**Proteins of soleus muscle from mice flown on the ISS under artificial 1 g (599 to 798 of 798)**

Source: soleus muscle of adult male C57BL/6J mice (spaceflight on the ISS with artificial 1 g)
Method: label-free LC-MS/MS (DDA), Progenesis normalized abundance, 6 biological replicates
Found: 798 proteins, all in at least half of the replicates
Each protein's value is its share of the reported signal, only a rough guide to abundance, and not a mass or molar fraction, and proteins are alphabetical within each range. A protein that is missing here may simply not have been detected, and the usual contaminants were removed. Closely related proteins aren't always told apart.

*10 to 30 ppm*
Actg1 (Actin, cytoplasmic 2)
Actr3 (Actin-related protein 3)
Ahcy (Adenosylhomocysteinase)
Arpc3 (Actin-related protein 2/3 complex subunit 3)
Atpaf2 (ATP synthase mitochondrial F1 complex assembly factor 2)
Bcl2l13 (Bcl-2-like protein 13)
Cdc37 (Hsp90 co-chaperone Cdc37)
Clip1 (CAP-Gly domain-containing linker protein 1)
Clu (Clusterin)
Clybl (Citramalyl-CoA lyase, mitochondrial)
Comp (Cartilage oligomeric matrix protein)
Cops6 (COP9 signalosome complex subunit 6)
Czib (CXXC motif containing zinc binding protein)
Dbt (Lipoamide acyltransferase component of branched-chain alpha-keto acid dehydrogenase complex, mitochondrial)
Dnaja4 (DnaJ homolog subfamily A member 4)
Eci2 (Enoyl-CoA delta isomerase 2)
Ehd4 (EH domain-containing protein 4)
Eif4a1 (Eukaryotic initiation factor 4A-I)
Fermt2 (Fermitin family homolog 2)
Fga (Fibrinogen alpha chain)
Fxn (Frataxin, mitochondrial)
Gc (Vitamin D-binding protein)
Glod4 (Glyoxalase domain-containing protein 4)
Grpel1 (GrpE protein homolog 1, mitochondrial)
Gsr (Glutathione reductase, mitochondrial)
Gstz1 (Maleylacetoacetate isomerase)
Hnrnpf (Heterogeneous nuclear ribonucleoprotein F)
Hsd17b8 ((3R)-3-hydroxyacyl-CoA dehydrogenase)
Hsdl2 (Hydroxysteroid dehydrogenase-like protein 2)
Iba57 (Iron-sulfur cluster assembly factor IBA57, mitochondrial)
Ighg1 (Ig gamma-1 chain C region secreted form)
Inhca (Inhibitor of carbonic anhydrase)
Ipo5 (Importin-5)
Isca2 (Iron-sulfur cluster assembly 2 homolog, mitochondrial)
Isoc1 (Isochorismatase domain-containing protein 1)
Kpnb1 (Importin subunit beta-1)
Lap3 (Cytosol aminopeptidase)
Nae1 (NEDD8-activating enzyme E1 regulatory subunit)
Nit2 (Omega-amidase NIT2)
Oat (Ornithine aminotransferase, mitochondrial)
Padi2 (Protein-arginine deiminase type-2)
Pafah1b1 (Platelet-activating factor acetylhydrolase IB subunit beta)
Pbxip1 (Pre-B-cell leukemia transcription factor-interacting protein 1)
Pdcd6ip (Programmed cell death 6-interacting protein)
Pfdn2 (Prefoldin subunit 2)
Pgp (Glycerol-3-phosphate phosphatase)
Plin4 (Perilipin-4)
Ppm1b (Protein phosphatase 1B)
Ppp1r12b (Protein phosphatase 1 regulatory subunit 12B)
Psmd5 (26S proteasome non-ATPase regulatory subunit 5)
Rab7a (Ras-related protein Rab-7a)
Rars1 (Arginine--tRNA ligase, cytoplasmic)
Rmdn1 (Regulator of microtubule dynamics protein 1)
Rtn4ip1 (NAD(P)H oxidoreductase RTN4IP1, mitochondrial)
Ryr1 (Ryanodine receptor 1)
Scp2 (Sterol carrier protein 2)
Sdhc (Succinate dehydrogenase cytochrome b560 subunit, mitochondrial)
Selenbp1 (Methanethiol oxidase)
Serpinb1a (Leukocyte elastase inhibitor A)
Serpinf2 (Alpha-2-antiplasmin)
Sgcb (Beta-sarcoglycan)
Slmap (Sarcolemmal membrane-associated protein)
Smtnl1 (Smoothelin-like protein 1)
Sptbn1 (Spectrin beta chain, non-erythrocytic 1)
Tagln2 (Transgelin-2)
Tubb2a (Tubulin beta-2A chain)
Ywhab (14-3-3 protein beta/alpha)

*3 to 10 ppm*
Abhd14b (Putative protein-lysine deacylase ABHD14B)
Abracl (Costars family protein ABRACL)
Acaa1b (3-ketoacyl-CoA thiolase B, peroxisomal)
Acad9 (Complex I assembly factor ACAD9, mitochondrial)
Acox1 (Peroxisomal acyl-coenzyme A oxidase 1)
Actn4 (Alpha-actinin-4)
Aimp2 (Aminoacyl tRNA synthase complex-interacting multifunctional protein 2)
Aldh5a1 (Succinate-semialdehyde dehydrogenase, mitochondrial)
Anxa7 (Annexin A7)
Apoe (Apolipoprotein E)
Apoh (Beta-2-glycoprotein 1)
Arih2 (E3 ubiquitin-protein ligase ARIH2)
Atic (Bifunctional purine biosynthesis protein ATIC)
Blvrb (Flavin reductase (NADPH))
C4b (Complement C4-B)
Cacnb1 (Voltage-dependent L-type calcium channel subunit beta-1)
Camk2a (Calcium/calmodulin-dependent protein kinase type II subunit alpha)
Camk2b (Calcium/calmodulin-dependent protein kinase type II subunit beta)
Capza1 (F-actin-capping protein subunit alpha-1)
Cbr1 (Carbonyl reductase [NADPH] 1)
Cct5 (T-complex protein 1 subunit epsilon)
Cenpv (Centromere protein V)
Ces1d (Carboxylesterase 1D)
Cfi (Complement factor I)
Clic1 (Chloride intracellular channel protein 1)
Cops4 (COP9 signalosome complex subunit 4)
Coq5 (2-methoxy-6-polyprenyl-1,4-benzoquinol methylase, mitochondrial)
Cp (Ceruloplasmin)
Crk (Adapter molecule crk)
Dctn2 (Dynactin subunit 2)
Dcun1d2 (DCN1-like protein 2)
Dglucy (D-glutamate cyclase, mitochondrial)
Dnpep (Aspartyl aminopeptidase)
Eif3j1 (Eukaryotic translation initiation factor 3 subunit J-A)
Epdr1 (Mammalian ependymin-related protein 1)
F2 (Prothrombin)
Fbp2 (Fructose-1,6-bisphosphatase isozyme 2)
Fdx1 (Adrenodoxin, mitochondrial)
Fgb (Fibrinogen beta chain)
Fgg (Fibrinogen gamma chain)
Fkbp4 (Peptidyl-prolyl cis-trans isomerase FKBP4)
Flna (Filamin-A)
Fn1 (Fibronectin)
Gda (Guanine deaminase)
Glul (Glutamine synthetase)
Gmps (GMP synthase [glutamine-hydrolyzing])
Gnai2/Gna12 (Guanine nucleotide-binding protein G(i) subunit alpha-2)
Gnb1 (Guanine nucleotide-binding protein G(I)/G(S)/G(T) subunit beta-1)
Gstm7 (Glutathione S-transferase Mu 7)
Hk1 (Hexokinase-1)
Hmgcl (Hydroxymethylglutaryl-CoA lyase, mitochondrial)
Hnrnpc (Heterogeneous nuclear ribonucleoproteins C1/C2)
Hnrnpdl (Heterogeneous nuclear ribonucleoprotein D-like)
Hrg (Histidine-rich glycoprotein)
Hspa2 (Heat shock-related 70 kDa protein 2)
Hsph1 (Heat shock protein 105 kDa)
Itih2 (Inter-alpha-trypsin inhibitor heavy chain H2)
Jph1 (Junctophilin-1)
Kif5c (Kinesin heavy chain isoform 5C)
Lancl1 (Glutathione S-transferase LANCL1)
Lmnb1 (Lamin-B1)
Lmnb2 (Lamin-B2)
Mccc2 (Methylcrotonoyl-CoA carboxylase beta chain, mitochondrial)
Mdp1 (Magnesium-dependent phosphatase 1)
Mix23 (Protein MIX23)
Myl4 (Myosin light chain 4)
Nid2 (Nidogen-2)
Pcbp2 (Poly(rC)-binding protein 2)
Pdp1 ([Pyruvate dehydrogenase [acetyl-transferring]]-phosphatase 1, mitochondrial)
Pgam1 (Phosphoglycerate mutase 1)
Pitrm1 (Presequence protease, mitochondrial)
Pkia (cAMP-dependent protein kinase inhibitor alpha)
Plaa (Phospholipase A-2-activating protein)
Plin3 (Perilipin-3)
Pmpca (Mitochondrial-processing peptidase subunit alpha)
Pmpcb (Mitochondrial-processing peptidase subunit beta)
Ppp1r7 (Protein phosphatase 1 regulatory subunit 7)
Prune1 (Exopolyphosphatase PRUNE1)
Psme1 (Proteasome activator complex subunit 1)
Rab1b (Ras-related protein Rab-1B)
Rab2a (Ras-related protein Rab-2A)
Rpl11 (Large ribosomal subunit protein uL5)
Rpl12 (Large ribosomal subunit protein uL11)
Rpl30 (Large ribosomal subunit protein eL30)
Rps12 (Small ribosomal subunit protein eS12)
Rps16 (Small ribosomal subunit protein uS9)
Rps7 (Small ribosomal subunit protein eS7)
Sdhd (Succinate dehydrogenase [ubiquinone] cytochrome b small subunit, mitochondrial)
Septin11/Septin10 (Septin-11)
Septin2 (Septin-2)
Serpina1a (Alpha-1-antitrypsin 1-1)
Sgcg (Gamma-sarcoglycan)
Slc25a5 (ADP/ATP translocase 2)
Sptan1 (Spectrin alpha chain, non-erythrocytic 1)
Sptb (Spectrin beta chain, erythrocytic)
Stac3 (SH3 and cysteine-rich domain-containing protein 3)
Strap (Serine-threonine kinase receptor-associated protein)
Tmod1 (Tropomodulin-1)
Tsn (Translin)
Txlnb (Beta-taxilin)
Txndc5 (Thioredoxin domain-containing protein 5)
Uba2 (SUMO-activating enzyme subunit 2)
Unc45b (Protein unc-45 homolog B)
Unc79 (Protein unc-79 homolog)
Vps35 (Vacuolar protein sorting-associated protein 35)

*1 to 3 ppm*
Abra (Actin-binding Rho-activating protein)
Actc1 (Actin, alpha cardiac muscle 1)
Agt (Angiotensinogen)
Atp1a1 (Sodium/potassium-transporting ATPase subunit alpha-1)
Atp6v1a (V-type proton ATPase catalytic subunit A)
Bzw2 (eIF5-mimic protein 1)
C8g (Complement component C8 gamma chain)
Coq6 (Ubiquinone biosynthesis monooxygenase COQ6, mitochondrial)
Cpn2 (Carboxypeptidase N subunit 2)
Dmd (Dystrophin)
Eif3h (Eukaryotic translation initiation factor 3 subunit H)
Hnrnpab (Heterogeneous nuclear ribonucleoprotein A/B)
Hspa1b (Heat shock 70 kDa protein 1B)
Itih4 (Inter alpha-trypsin inhibitor, heavy chain 4)
Myh9 (Myosin-9)
Ppp1cc (Serine/threonine-protein phosphatase PP1-gamma catalytic subunit)
Rab1a (Ras-related protein Rab-1A)
Rbp4 (Retinol-binding protein 4)
Rps18 (Small ribosomal subunit protein uS13)
Serpind1 (Heparin cofactor 2)
Snrpb (Small nuclear ribonucleoprotein-associated protein B)
Tst (Thiosulfate sulfurtransferase)
Tuba1a (Tubulin alpha-1A chain)
Vapa (Vesicle-associated membrane protein-associated protein A)

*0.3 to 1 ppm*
Azgp1 (Zinc-alpha-2-glycoprotein)
Mvp (Major vault protein)
Txnrd2 (Thioredoxin reductase 2, mitochondrial)
Vars1 (Valine--tRNA ligase)